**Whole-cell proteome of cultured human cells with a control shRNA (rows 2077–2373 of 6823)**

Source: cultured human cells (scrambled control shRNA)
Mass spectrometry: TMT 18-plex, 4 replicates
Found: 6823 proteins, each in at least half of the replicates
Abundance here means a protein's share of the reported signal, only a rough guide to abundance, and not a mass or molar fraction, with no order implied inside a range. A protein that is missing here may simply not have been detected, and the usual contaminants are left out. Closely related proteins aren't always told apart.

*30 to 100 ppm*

AAMP
ABHD14B
ACTL6A
ACY1
ADAR
ADI1
ADO
AFAP1L2
AFG2A
AHCYL1
AHCYL2
AKAP9
AKT1
ALG1
ALYREF
ANKFY1
ANKHD1
ANKRD17
AP1G2
AP1S1
AP3M1
APAF1
APLP2
ARAP1
ARFGAP2
ARFGEF1
ARHGAP18
ARHGEF18
ARHGEF28
ARPC5L
ASCC3
ASH2L
ATG3
ATG5
ATL2
ATP6V0D1
B2M
BABAM1
BCLAF1
BDH1
BRD4
CCDC93
CCN1
CCNB1
CD9
CDC16
CDCP1
CDK11A
CDK5RAP3
CDK7
CEMIP2
CERT1
CHMP1B
CHMP5
CLASP2
CLGN
CLIP2
CLNS1A
CLPTM1
COASY
COG2
CPSF2
CSNK1A1
CST3
CSTF2T
CTBP2
CYP51A1
DBR1
DCPS
DDX42
DERA
DFFA
DHCR7
DHRS4
DIMT1
DIP2B
DNPEP
DOCK9
DR1
DSP
DTD1
DYNLRB1
ECI1
EDC3
EIF1
EIF2B3
ELMO2
EML2
ENAH
ENPP1
ENY2
EPS15
ERGIC1
ERH
EXOC2
F11R
FAF1
FAM107B
FDX1
FMNL2
FNDC3A
GABARAPL1
GAMT
GCC2
GCDH
GFM2
GLRX
GLRX5
GMPR
GNG5
GNL1
GOLPH3
GPD1L
GTPBP4
HSPA14
IFIT3
IFIT5
IGF2BP2
ILKAP
INPPL1
IRF2BP1
IRF2BP2
ITCH
KDELR1
KIF3B
KNTC1
KPNA4
LAMC1
LAMC2
LARP4B
LIG1
LIMCH1
LPCAT1
LRP1
LUC7L3
LZTS2
MAN2B1
MARK2
MBLAC2
MCU
MEAK7
MGME1
MGST3
MINPP1
MRPL21
MRPL22
MRPL23
MRPL3
MRPL38
MRPL39
MRPL41
MRPL43
MRPL53
MRPL58
MRPS12
MRPS18A
MRPS30
MT1E
MTIF2
MTX1
MYCBP2
NAA20
NAPRT
NDC80
NEDD4
NELFE
NEXN
NMI
NPM3
NT5C
NUDT4B
NUP160
NUP188
OPTN
OSGEP
OSTF1
P4HA2
PALS2
PARP4
PBDC1
PCNP
PDAP1
PDCD4
PDPR
PFDN5
PFKFB2
PGM2L1
PHF6
PIGK
PIGS
PIN4
PKN1
PLD3
PLXNB2
PMPCB
PNN
PNPO
POFUT1
POLR2A
POP1
PPP3CB
PPP4R3A
PPT1
PQBP1
PRKAG1
PRKAR1B
PRKCE
PRNP
PRPF40A
PRPS1
PRRC2A
PRXL2A
PTBP3
PTCD3
PWP1
QKI
RAB21
RAB22A
RAB32
RABEP1
RAMAC
RANBP3
RAPH1
RAVER1
RBFOX2
RBM17
RBM27
RBM4
RBM4B
RBM5
RETREG3
RETSAT
RHOB
RIMOC1
RIPK1
RNMT
RPA3
RPLP2
RRAS
RTN3
RUFY2
SAP18
SARS2
SCARB2
SEL1L
SEPTIN10
SEPTIN6
SEPTIN8
SERPINB2
SETD7
SLC25A1
SLC38A1
SLC39A7
SMARCA1
SMNDC1
SMU1
SNRPD3
SNX9
SPG11
SRSF4
STAM
STK38
STXBP1
STXBP3
SUMO1
SUMO2
SUPV3L1
SYPL1
TACSTD2
TARDBP
TBC1D4
TIAL1
TIMM10
TIMM9
TMED1
TNS3
TOMM5
TOP1
TOP2A
TPD52
TRMT5
TST
TXNDC9
UBQLN1
UPP1
UQCRB
UQCRFS1
UQCRQ
VPS28
VPS33B
WASF2
WDR5
WDR6
WWC3
YTHDF2
ZFR
ZMPSTE24